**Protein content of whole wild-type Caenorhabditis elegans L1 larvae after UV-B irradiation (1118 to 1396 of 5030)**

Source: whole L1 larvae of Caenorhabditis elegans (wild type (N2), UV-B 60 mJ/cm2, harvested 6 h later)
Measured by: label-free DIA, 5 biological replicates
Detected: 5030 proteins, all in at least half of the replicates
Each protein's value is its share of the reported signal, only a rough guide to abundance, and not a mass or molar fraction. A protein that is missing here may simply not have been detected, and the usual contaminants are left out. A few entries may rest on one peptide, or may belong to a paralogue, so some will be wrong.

CELE_F25D1.5 (DeHydrogenases, Short chain) [O45709]: 0.015%; CELE_Y97E10AR.6 (BSD domain-containing protein) [Q965R9]: 0.015%; pgp-6 (P-GlycoProtein related) [Q1ZXU6]: 0.015%; CELE_D1022.4 (Dienelactone hydrolase domain-containing protein) [Q18926]: 0.015%; tag-273 (LIM zinc-binding domain-containing protein) [O18221]: 0.015%; CELE_K04C2.2 (DNA polymerase V) [Q21210]: 0.015%; CELE_T20G5.9 (Partner of Y14 and mago) [Q22615]: 0.015%; lec-12 (Galectin) [Q5ZR27]: 0.015%; C27B7.9 (INSulin related) [Q7YTR9]: 0.015%; CELE_H06I04.6 (CX domain-containing protein) [C7GIK1]: 0.015%.
gyg-2 (GlYcoGenin like) [O45819]: 0.015%; C46C2.2 (Major facilitator superfamily (MFS) profile domain-containing protein) [Q18655]: 0.015%; cdr-4 (CaDmium Responsive) [G5EDZ7]: 0.015%; CELE_T04F3.1 (Aminotransferase class I/classII large domain-containing protein) [G5EGD0]: 0.015%; ogt-1 (UDP-N-acetylglucosamine--peptide N-acetylglucosaminyltransferase) [O18158]: 0.015%; cyn-12 (Peptidyl-prolyl cis-trans isomerase) [Q18445]: 0.014%; dhs-25 (DeHydrogenases, Short chain) [Q19246]: 0.014%; CELE_H24K24.4 (tRNA (uracil(54)-C(5))-methyltransferase) [Q9N5L0]: 0.014%; CELE_T02B11.3 (DUF19 domain-containing protein) [H2L0C8]: 0.014%; ztf-4 (Zinc finger putative Transcription Factor family) [Q9TZI2]: 0.014%.
rsp-8 (SR Protein (Splicing factor)) [Q9XTZ2]: 0.014%; clec-83 (C-type LECtin) [Q9N3B9]: 0.014%; CELE_M01G12.9 (Decapping nuclease) [O62317]: 0.014%; lin-33 (Ras-associating domain-containing protein) [Q9TYQ5]: 0.014%; idhg-2 (Isocitrate dehydrogenase) [Q95YD8]: 0.014%; swan-1 (Seven WD repeats, AN11 family) [Q93758]: 0.014%; CELE_R04F11.5 (Mitochondrial import inner membrane translocase subunit Tim29) [Q8WQD7]: 0.014%; clec-173 (C-type LECtin) [Q4R111]: 0.014%; imb-1 (IMportin Beta family) [Q9BIB8]: 0.014%; hum-5 (Heavy chain, Unconventional Myosin) [G5ECZ0]: 0.014%.
clec-65 (C-type LECtin) [O45443]: 0.014%; dyci-1 (DYnein Chain, light Intermediate) [O45087]: 0.014%; let-711 (CCR4-NOT transcription complex subunit let-711) [Q20937]: 0.014%; C29F3.7 (CUB-like domain-containing protein) [O17616]: 0.014%; CELE_R186.7 (Pinin/SDK/MemA protein domain-containing protein) [Q95ZQ5]: 0.014%; gut-2 (U6 snRNA-associated Sm-like protein LSm2) [P92022]: 0.014%; CELE_Y75B8A.7 (U3 small nucleolar ribonucleoprotein protein MPP10) [Q9XW58]: 0.014%; gfat-1 (Glutamine-Fructose 6-phosphate AminoTransferase homolog) [Q19130]: 0.014%; C01A2.4 (Charged multivesicular body protein 2b) [O02208]: 0.014%; dhs-11 (DeHydrogenases, Short chain) [A0A163UT65]: 0.014%.
cpf-1 (Cleavage and Polyadenylation Factor) [Q19864]: 0.014%; ppk-1 (PIP Kinase) [O01759]: 0.014%; rpc-2 (DNA-directed RNA polymerase subunit beta) [Q27492]: 0.014%; rnp-7 (RNP (RRM RNA binding domain) containing) [Q09584]: 0.014%; pfkb-1.2 (6-phosphofructo-2-kinase/fructose-2,6-bisphosphatase) [Q21122]: 0.014%; hecd-1 (HECtD1 ubiquitin ligase homolog) [V6CJX7]: 0.014%; kcc-1 (K+/Cl-Cotransporter) [S6FWN4]: 0.014%; inx-15 (Innexin) [O61786]: 0.014%; CELE_ZK265.7 (NAM-associated domain-containing protein) [Q94404]: 0.014%; apa-2 (AdaPtin, Alpha chain (Clathrin associated complex)) [Q22601]: 0.014%.
mrps-22 (Mitochondrial Ribosomal Protein, Small) [Q9U3Q0]: 0.014%; acs-5 (Fatty Acid CoA Synthetase family) [Q9XWD1]: 0.014%; CELE_F54E4.3 (DUF19 domain-containing protein) [Q93786]: 0.014%; CELE_Y45G5AL.1 (Late endosomal/lysosomal adaptor and MAPK and MTOR activator 1) [H2L0K4]: 0.014%; rpb-9 (DNA-directed RNA polymerase II subunit rpb-9) [Q965S0]: 0.014%; ubxn-2 (UBX domain-containing protein 2) [Q9N2W5]: 0.014%; CELE_Y44E3A.6 (FHA domain-containing protein) [Q8ITV6]: 0.014%; ebp-2 (Microtubule End Binding Protein) [Q9XXA2]: 0.014%; cytb-5.1 (YTochrome B) [Q93315]: 0.014%; uggt-1 (UDP-Glucose Glycoprotein glucosylTransferase) [Q9GPA0]: 0.014%.
ttr-27 (TransThyretin-Related family domain) [Q22032]: 0.014%; CELE_T22B11.4 (Protein kinase domain-containing protein) [H2KZW6]: 0.014%; CELE_M01G5.3 (Transmembrane protein 120 homolog) [O76687]: 0.014%; emb-8 (NADPH--cytochrome P450 reductase) [Q09590]: 0.014%; C34H4.1 (Amine oxidase) [O45144]: 0.014%; CELE_F01D5.5 (ShKT domain-containing protein) [Q9XVA9]: 0.014%; vps-2 (Related to yeast Vacuolar Protein Sorting factor) [Q9U2F6]: 0.014%; emc-2 (EMC Endoplasmic Membrane protein Complex (Yeast EMC) homolog) [O76630]: 0.014%; CELE_T09A12.5 (Stress-associated endoplasmic reticulum protein) [Q8MXH3]: 0.014%; sfa-1 (SF1 protein) [G5EF97]: 0.014%.
trip-4 (ASC-1) [G5EDK1]: 0.014%; CELE_Y95D11A.1 (Large ribosomal subunit protein mL52) [Q9U1P7]: 0.014%; CELE_K07C5.2 (NADP-dependent oxidoreductase domain-containing protein) [Q21274]: 0.014%; C49G7.3 (ShKT domain-containing protein) [O16226]: 0.014%; CELE_F25H2.4 (MPN domain-containing protein) [Q93568]: 0.014%; cav-1 (Caveolin-1) [Q94051]: 0.014%; ngp-1 (Nucleolar GTP-binding protein 2) [Q9U365]: 0.014%; CELE_Y43C5A.2 (Fibrinogen C-terminal domain-containing protein) [Q9XXE9]: 0.014%; arrd-14 (ARRestin Domain protein) [O17983]: 0.014%; CELE_T24H7.2 (Hypoxia up-regulated protein 1) [Q22758]: 0.014%.
CELE_E04F6.8 (Cuticle protein) [Q19063]: 0.014%; rap-2 (RAP homolog (Vertebrate Rap GTPase family)) [O17599]: 0.014%; mrps-18b (Mitochondrial Ribosomal Protein, Small) [Q22470]: 0.014%; C34E10.10 (rRNA-processing protein UTP23 homolog) [Q95QS4]: 0.013%; vps-36 (Related to yeast Vacuolar Protein Sorting factor) [Q19519]: 0.013%; CELE_Y47G6A.18 (Golgi phosphoprotein 3 homolog sauron) [Q9N3S8]: 0.013%; feh-1 (Protein Fe65 homolog) [Q9BKZ9]: 0.013%; cdd-2 (Cytidine deaminase) [Q20628]: 0.013%; CELE_W09C5.1 (Ribosome biogenesis protein NSA2 homolog) [G5EFH0]: 0.013%; CELE_D1069.3 (Hyccin) [Q6A586]: 0.013%.
mrpl-46 (Mitochondrial Ribosomal Protein, Large) [C0VXV6]: 0.013%; pgp-5 (P-GlycoProtein related) [Q17645]: 0.013%; msi-1 (RNA-binding protein Musashi homolog 1) [G5EFS2]: 0.013%; let-526 (ARID domain-containing protein) [J7SA49]: 0.013%; rbc-1 (RaBConnectin related) [J7S122]: 0.013%; sgn-1 (SarcoGlycaN) [Q19185]: 0.013%; apm-3 (AdaPtin, Mu/medium chain (Clathrin associated complex)) [Q20736]: 0.013%; CELE_K10D6.2 (Clc-like protein) [O45669]: 0.013%; yop-1 (Receptor expression-enhancing protein) [Q9N4G8]: 0.013%; mrps-6 (Mitochondrial Ribosomal Protein, Small) [O61791]: 0.013%.
vps-29 (Vacuolar protein sorting-associated protein 29) [Q9XVX5]: 0.013%; CELE_Y53C12B.1 (U3 small nucleolar RNA-associated protein 13 C-terminal domain-containing protein) [O18215]: 0.013%; gcsh-1 (Glycine cleavage system H protein) [O62122]: 0.013%; acox-3 (Acyl-coenzyme A oxidase acox-3) [Q20992]: 0.013%; CELE_F52E4.5 (Fucose-specific lectin) [Q20675]: 0.013%; CELE_W01B11.6 (Thioredoxin domain-containing protein) [O45017]: 0.013%; CELE_F21D5.1 (Phosphoacetylglucosamine mutase) [Q19680]: 0.013%; ech-9 (Enoyl-CoA Hydratase) [A0A061AKU6]: 0.013%; ric-8 (Chaperone ric-8) [Q9GSX9]: 0.013%; numr-2 (NUclear localized Metal Responsive) [Q19209]: 0.013%.
C01B10.3 (Endonuclease/exonuclease/phosphatase family protein) [Q17543]: 0.013%; swsn-4 (SWI/SNF chromatin remodeling complex core catalytic subunit swsn-4) [G5EF53]: 0.013%; slc-25a10 (Mitochondrial dicarboxylate carrier) [G5EE96]: 0.013%; CELE_F53B3.6 (RNA-binding protein 6) [Q20711]: 0.013%; CELE_Y65B4A.8 (Cytidyltransferase-like domain-containing protein) [Q9BL56]: 0.013%; ugt-22 (UDP-glucuronosyltransferase) [Q9U3Q6]: 0.013%; gst-26 (Glutathione S-Transferase) [Q9NAB4]: 0.013%; C55A6.4 (DeHydrogenases, Short chain) [O17721]: 0.013%; CELE_Y45F10D.4 (NIF system FeS cluster assembly NifU N-terminal domain-containing protein) [O45948]: 0.013%; acs-17 (Fatty Acid CoA Synthetase family) [Q18660]: 0.013%.
zbp-1 (Zipcode Binding Protein homolog) [K8ERX1]: 0.013%; CELE_F56D5.6 (FK506-binding protein 5-like) [Q20881]: 0.013%; grd-5 (GRounDhog (Hedgehog-like family)) [O16462]: 0.013%; CELE_T08G11.1 (Vacuolar protein sorting-associated protein 13) [Q94010]: 0.013%; skr-4 (SKp1 Related (Ubiquitin ligase complex component)) [Q9U1Y9]: 0.013%; cdr-2 (CaDmium Responsive) [G5ECX9]: 0.013%; CELE_F44E2.6 (Peptide-methionine (R)-S-oxide reductase) [Q1W0S5]: 0.013%; CELE_K10C3.4 (Transmembrane protein 98) [O45665]: 0.013%; dut-1 (DeoxyUTPase) [G5EET2]: 0.013%; B0001.4 (Probable uridine-cytidine kinase) [Q17413]: 0.013%.
CELE_F10B5.8 (Integrator complex subunit 11) [Q9U3K2]: 0.013%; B0379.1 (Uncharacterized protein) [Q9XU45]: 0.013%; cah-4 (Carbonic AnHydrase) [Q21614]: 0.013%; CELE_Y48G9A.9 (Protein-tyrosine-phosphatase) [H2KZ95]: 0.013%; mrpl-47 (Mitochondrial Ribosomal Protein, Large) [Q2L6V2]: 0.013%; swsn-2.2 (SWI/SNF chromatin-remodeling accessory subunit 2) [O02101]: 0.013%; CELE_W09D10.1 (Arf-GAP domain-containing protein) [O18181]: 0.013%; wip-1 (Wiskott-Aldrich syndrome protein (WASP)-Interacting Protein and gene assignment) [H2KZ22]: 0.013%; CELE_F40F8.5 (Secreted protein) [H2L296]: 0.013%; CELE_D2030.2 (ATP-dependent Clp protease ATP-binding subunit clpX-like, mitochondrial) [P90788]: 0.013%.
raga-1 (RAs-related GTP-binding protein A) [Q22743]: 0.013%; B0303.7 (Uncharacterized protein B0303.7) [P34258]: 0.013%; CELE_F20A1.10 (Transcellular chaperone signaling (X)cross tissue) [Q19616]: 0.013%; CELE_F55G1.5 (SLC (SoLute Carrier) homolog) [Q20847]: 0.013%; cysl-4 (Cysteine synthase) [O16284]: 0.013%; pes-4 (Patterned Expression Site) [Q95Y67]: 0.013%; C17G10.2 (Cns1/TTC4 wheel domain-containing protein) [Q09974]: 0.013%; hoe-1 (Zinc phosphodiesterase ELAC protein 2 homolog) [O44476]: 0.013%; vps-4 (Related to yeast Vacuolar Protein Sorting factor) [Q9BL83]: 0.013%; C36E6.1 (K Homology domain-containing protein) [Q9BLA0]: 0.013%.
eat-3 (Dynamin-like GTPase OPA1, mitochondrial) [Q18965]: 0.013%; hda-3 (Histone deacetylase) [G5ECH0]: 0.013%; clec-41 (C-type LECtin) [P90732]: 0.013%; suf-1 (SUppressor-of-Forked (Drosophila) homolog) [Q19866]: 0.013%; C33F10.14 (Protein HTATIP2) [Q5DX36]: 0.013%; slc-36.2 (SLC (SoLute Carrier) homolog) [G4SQY7]: 0.013%; pqn-70 (Prion-like-(Q/N-rich)-domain-bearing protein) [Q7JLH5]: 0.012%; epg-3 (Ectopic P granules protein 3) [Q9XWU8]: 0.012%; par-1 (Serine/threonine-protein kinase par-1) [Q9TW45]: 0.012%; elo-1 (Long chain fatty acid elongase 1) [G5EEE5]: 0.012%.
dpy-11 (DumPY: shorter than wild-type) [G5EC91]: 0.012%; clec-85 (C-type LECtin) [Q95XX2]: 0.012%; mrpl-55 (Mitochondrial Ribosomal Protein, Large) [Q9TYJ8]: 0.012%; dao-3 (Dauer or Aging adult Overexpression) [Q21285]: 0.012%; CELE_R07E4.3 (Cytochrome b-c1 complex subunit 8) [Q21817]: 0.012%; C01B10.6 (EGF-like domain-containing protein) [H2KYC9]: 0.012%; CELE_Y82E9BR.14 (Glycolipid transfer protein domain-containing protein) [Q9BKS2]: 0.012%; C24B9.3 (VWFA domain-containing protein) [O76430]: 0.012%; pdcd-2 (PDCD (Mammalian ProgrammeD Cell Death protein) homolog) [Q21826]: 0.012%; hat-1 (Histone AcetylTransferase) [Q21484]: 0.012%.
dap-3 (Mammalian cell Death Associated Protein related) [G5EFC8]: 0.012%; sto-4/mec-2 (Stomatin-4) [Q22165]: 0.012%; CELE_Y55F3AR.2 (Thioredoxin domain-containing protein) [Q9N357]: 0.012%; gldi-11 (SURF6 homolog gldi-11) [Q23525]: 0.012%; exo-3 (DNA-(apurinic or apyrimidinic site) lyase) [G5EBR7]: 0.012%; spat-2 (Suppressor of PAr-Two defect) [A0A1I6CM84]: 0.012%; CELE_F35G2.1 (Sulfhydryl oxidase) [Q20063]: 0.012%; dlat-2 (DihydroLipoyllysine-residue AcetylTransferase) [O45279]: 0.012%; CELE_Y51F10.7 (MD-2-related lipid-recognition domain-containing protein) [Q8TA47]: 0.012%; CELE_T13C2.3 (Clip domain-containing protein) [Q7JP78]: 0.012%.
CELE_T25B9.1 (Aminotransferase class I/classII large domain-containing protein) [Q22768]: 0.012%; C50F4.1 (CHK kinase-like domain-containing protein) [Q18739]: 0.012%; CELE_H05C05.1 (RRM domain-containing protein) [H2L0A8]: 0.012%; ykt-6 (YKT6 (Yeast v-SNARE) homolog) [Q9TXZ9]: 0.012%; rnp-5 (RNP (RRM RNA binding domain) containing) [Q21155]: 0.012%; ttr-32 (TransThyretin-Related family domain) [Q95Y92]: 0.012%; CELE_T26E3.4 (RWD domain-containing protein) [O18131]: 0.012%; sfxn-1.5 (Sideroflexin) [Q22161]: 0.012%; CELE_F07C3.2 (UPF0506 domain-containing protein) [Q19147]: 0.012%; CELE_K10D11.2 (Downstream Of DAF-16 (Regulated by DAF-16)) [D5MCV0]: 0.012%.
C03H5.3 (SRF-dependent transcription regulation-associated protein) [A0A0K3AWR8]: 0.012%; fust-1 (FUS/TLS RNA binding protein homolog) [Q18265]: 0.012%; CELE_T22F7.4 (DUF19 domain-containing protein) [Q8MP14]: 0.012%; npp-13 (Nuclear pore protein) [Q9BKT9]: 0.012%; CELE_Y106G6D.7 (RRM domain-containing protein) [Q9U304]: 0.012%; C29F5.1 (START domain-containing protein) [Q18310]: 0.012%; CELE_ZK909.3 (Guanosine-3',5'-bis(diphosphate) 3'-pyrophosphohydrolase MESH1) [O18307]: 0.012%; atgp-2 (Amino acid Transporter GlycoProtein subunit) [G1K108]: 0.012%; CELE_ZC449.5 (Proteoglycan 4) [Q23330]: 0.012%; CELE_F41B4.3 (Proteobacterial sortase system OmpA family protein) [Q966J4]: 0.012%.
mop-25.1 (MO25 (MOuse embryo scaffolding Protein) homolog) [Q21643]: 0.012%; CELE_W04D2.6 (RRM domain-containing protein) [G5EE97]: 0.012%; hxk-2 (Phosphotransferase) [Q9XU15]: 0.012%; CELE_T07A9.10 (Syntaxin-binding protein 1) [O44412]: 0.012%; cpt-1 (Carnitine Palmitoyl Transferase) [Q9U2F2]: 0.012%; tag-343 (RNA polymerase II-associated factor 1 homolog) [Q9TZM9]: 0.012%; CELE_F19B6.1 (Uridine kinase) [H2L2A8]: 0.012%; CELE_Y45G5AM.3 (FBA_2 domain-containing protein) [Q9GUI8]: 0.012%; CELE_ZC204.12 (MATH domain-containing protein) [P91544]: 0.012%; dnj-11 (DNaJ domain (Prokaryotic heat shock protein)) [Q94216]: 0.012%.
CELE_Y116A8C.27 (ATP synthase mitochondrial F1 complex assembly factor 2) [Q9U2U3]: 0.012%; CELE_M05D6.2 (T-complex protein 11-like protein 1) [G5ECL1]: 0.012%; C31H5.6 (BAAT/acyl-CoA thioester hydrolase protein) [B3WFZ3]: 0.012%; mec-8 (Mec-8 protein) [G5ECJ4]: 0.012%; C01B10.11 (DUF7596 domain-containing protein) [Q3Y3Z9]: 0.012%; tom-1 (TOM-1 isoform E) [G5EE26]: 0.012%; CELE_Y73F8A.27 (2Fe-2S ferredoxin-type domain-containing protein) [Q9NA32]: 0.012%; CELE_M02H5.8 (GTP cyclohydrolase) [A0A0K3AY18]: 0.012%; mel-46 (ATP-dependent RNA helicase) [G5ED26]: 0.012%; CELE_Y69A2AR.16 (Exportin-4) [Q95XI7]: 0.012%.
CELE_Y54E10A.6 (B3/B4 tRNA-binding domain-containing protein) [Q9N3F2]: 0.012%; CELE_W09H1.3 (Transthyretin-like family protein) [O45901]: 0.012%; prp-4 (Yeast PRP (Splicing factor) related) [Q93339]: 0.012%; C49A9.9 (FHA domain-containing protein) [Q9BKP7]: 0.012%; dyrb-1 (Dynein light chain roadblock) [Q22752]: 0.012%; pptr-1 (Serine/threonine-protein phosphatase 2A regulatory subunit pptr-1) [O18178]: 0.012%; ragc-1 (RAs-related GTP binding protein C homolog) [G5EGB3]: 0.012%; CELE_F07A11.5 (Ribokinase) [Q19133]: 0.012%; F54C8.7 (Uncharacterized protein F54C8.7) [P34445]: 0.012%; C49A9.5 (Uncharacterized protein) [O44151]: 0.012%.
CELE_K11G9.2 (Carboxylic ester hydrolase) [Q23009]: 0.012%; teg-1 (Tumorous Enhancer of Glp-1(Gf)) [Q9NAH3]: 0.012%; CELE_Y51H4A.15 (Pre-rRNA-processing protein TSR2 homolog) [Q2HQJ8]: 0.011%; nuo-6 (NADH Ubiquinone Oxidoreductase) [Q23098]: 0.011%; CELE_M57.2 (Geranylgeranyl transferase type-2 subunit alpha) [Q9TYY0]: 0.011%; magu-3 (MAGUK family) [P91182]: 0.011%; CELE_F13H8.2 (Small-subunit processome Utp12 domain-containing protein) [Q19433]: 0.011%; srp-7 (Serpin domain-containing protein) [A9Z1L1]: 0.011%; CELE_T18D3.1 (WD repeat-containing protein 89) [Q22540]: 0.011%; exos-9 (EXOSome (Multiexonuclease complex) component) [Q20128]: 0.011%.
C17B7.2 (UPF0376 protein C17B7.2) [O45160]: 0.011%; tbc-14 (TBC (Tre-2/Bub2/Cdc16) domain family) [A0A164D380]: 0.011%; K07C11.7 (UPF0046 protein K07C11.7) [Q21268]: 0.011%; CELE_ZK856.7 (Secreted protein) [Q23642]: 0.011%; CELE_W08E3.2 (Protein CASC3) [G5EDE4]: 0.011%; ceh-38 (Homeobox protein ceh-38) [Q19720]: 0.011%; CELE_F27C1.2 (Copper transport protein) [Q6BEW1]: 0.011%; CELE_T14B4.2 (28S ribosomal protein S18c, mitochondrial) [Q22483]: 0.011%; anat-1 (AANAT (Arylalkylamine N-AcetylTransferase) homolog) [G5EDH7]: 0.011%; CELE_F17C8.9 (Aspartate dehydrogenase domain-containing protein) [C0P278]: 0.011%.
CELE_W04G3.5 (Ribose-phosphate pyrophosphokinase N-terminal domain-containing protein) [Q23166]: 0.011%; hda-10 (Histone deacetylase) [Q9U266]: 0.011%; gpx-5 (Glutathione peroxidase) [Q93204]: 0.011%; CELE_D2063.1 (alcohol dehydrogenase) [Q9UAT1]: 0.011%; mrpl-15 (Mitochondrial Ribosomal Protein, Large) [Q9BPN6]: 0.011%; nhl-2 (NHL (Ring finger b-box coiled coil) domain containing) [Q19818]: 0.011%; CELE_R04B5.5 (Sorbitol dehydrogenase) [Q21702]: 0.011%; fbxa-64 (F-box A protein) [O45159]: 0.011%; C41G7.9 (TspO/MBR family protein) [B3WFW9]: 0.011%; dnj-7 (DNaJ domain (Prokaryotic heat shock protein)) [P91189]: 0.011%.
fipp-1 (Factor Interacting with Poly(A) Polymerase) [A0A164D3G3]: 0.011%; wago-10 (Piwi-like protein) [Q9TXN7]: 0.011%; fecl-1 (FErroChelatase-Like) [G5EBW5]: 0.011%; C39H7.4 (MARVEL domain-containing protein) [Q18550]: 0.011%; CELE_F17C11.11 (Uncharacterized protein) [E1B6S4]: 0.011%; sbt-1 (Seven B Two (Mammalian 7BT prohormone convertase chaperone) homolog) [Q9XTY3]: 0.011%; sqst-2 (SeQueSTosome related) [Q9N3Z0]: 0.011%; CELE_T24G10.2 (DM2 domain-containing protein) [Q22749]: 0.011%; dab-1 (DAB (Drosophila disabled) homolog) [Q9U3A6]: 0.011%; fis-2 (FIS1-related protein fis-2) [Q6AHP8]: 0.011%.
ncx-1 (Na/Ca eXchangers) [Q1RPT9]: 0.011%; aps-1 (AdaPtin, Small chain (Clathrin associated complex)) [O16369]: 0.011%; unc-1 (Protein unc-1) [Q21190]: 0.011%; suox-1 (SUlfite OXidase) [Q9XTQ8]: 0.011%; CELE_T19D12.1 (VWFA domain-containing protein) [Q22579]: 0.011%; atln-1 (ATLastiN (Endoplasmic reticulum GTPase) related) [U4PLG5]: 0.011%; dnc-3 (DyNactin Complex component) [Q965K5]: 0.011%; CELE_H14E04.2 (Winged helix-turn-helix domain-containing protein) [H2L0A4]: 0.011%; osm-11 (Notch ligand osm-11) [O45346]: 0.011%.